== GCN2 (eIF-2-alpha kinase GCN2) in Saccharomyces cerevisiae ==

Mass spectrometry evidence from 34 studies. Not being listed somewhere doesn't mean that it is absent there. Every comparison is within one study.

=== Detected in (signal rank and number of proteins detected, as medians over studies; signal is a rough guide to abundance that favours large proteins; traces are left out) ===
* meiotic cells | #1800 of 2600 (1 study)
* cultured cells | #2300 of 3800 (28 studies, middle half 1600 to 2400)

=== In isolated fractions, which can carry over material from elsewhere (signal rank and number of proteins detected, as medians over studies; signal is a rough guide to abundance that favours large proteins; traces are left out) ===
* cultured cells, 78,000 g pellet | #640 of 2800 (1 study)
* cultured cells, carbonate-washed membranes | #670 of 2900 (1 study)
* cultured cells, crude membranes | #840 of 3500 (1 study)
* cultured cells, chromatin | #1200 of 4600 (1 study)

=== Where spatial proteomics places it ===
* cytosol | yeast cells

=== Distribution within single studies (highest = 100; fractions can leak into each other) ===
* fractions of cultured cells: carbonate-washed membranes 100, crude membranes 80, ER membranes, Rtn1 immunoisolation 73, whole 36
* fractions of cultured cells: 78,000 g pellet 100, 3,000 g pellet 63, 6,000 g pellet 51, 24,000 g pellet 45, down to 1,000 g pellet 27

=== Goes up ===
* Saccharomyces cerevisiae chemostat cultures at dilution rate 0.2 per hour | nitrogen limitation (C/N 30) vs carbon limitation | 1.4-fold (n=2)
* Saccharomyces cerevisiae chemostat cultures at dilution rate 0.2 per hour | nitrogen limitation (C/N 50) vs carbon limitation | 1.6-fold (n=2)

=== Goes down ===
* soluble fraction of Saccharomyces cerevisiae cultures | 37 °C for 30 min then recovery at 25 °C vs 25 °C | 16-fold (n=3)
* soluble fraction of Saccharomyces cerevisiae cultures | 42 °C for 30 min then recovery at 25 °C vs 25 °C | 19-fold (n=3)

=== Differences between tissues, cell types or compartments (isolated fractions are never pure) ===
* Saccharomyces cerevisiae cells expressing Elo3 bait grown in SCD complete medium | Elo3-isolated ER membranes vs whole cell lysate | 1.5-fold higher (n=3)
* Saccharomyces cerevisiae cells expressing Rtn1 bait grown in SCD complete medium | Rtn1-isolated ER membranes vs whole cell lysate | 1.6-fold higher (n=3)

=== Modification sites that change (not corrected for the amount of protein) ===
* S569 phosphorylation (P15442): Saccharomyces cerevisiae wild-type cells grown in synthetic dextrose complete medium | nitrogen starvation vs exponential growth, wild type | 2.4-fold lower (n=6)
* S571 phosphorylation (P15442): Saccharomyces cerevisiae wild-type cells grown in synthetic dextrose complete medium | nitrogen starvation vs exponential growth, wild type | 4.8-fold higher (n=6)
* S572 phosphorylation (P15442): Saccharomyces cerevisiae wild-type cells grown in synthetic dextrose complete medium | nitrogen starvation vs exponential growth, wild type | 4.2-fold higher (n=6)
* S577 phosphorylation (P15442): Saccharomyces cerevisiae cells grown in synthetic dextrose complete medium | rapamycin for 1 h vs untreated, in npr1 deletion cells | 4.8-fold lower (n=3)
* S577 phosphorylation (P15442): Saccharomyces cerevisiae wild-type cells grown in synthetic dextrose complete medium | nitrogen starvation vs exponential growth, wild type | 1.9-fold lower (n=6)
* S761 phosphorylation (P15442): Saccharomyces cerevisiae wild-type cells grown in synthetic dextrose complete medium | nitrogen starvation vs exponential growth, wild type | 2.1-fold higher (n=6)
* S761 phosphorylation (P15442): Saccharomyces cerevisiae BY4741 cells | starvation vs exponential growth | quantified only in Exponential (n=2)
* T567 phosphorylation (P15442): Saccharomyces cerevisiae wild-type cells grown in synthetic dextrose complete medium | nitrogen starvation vs exponential growth, wild type | 3-fold lower (n=6)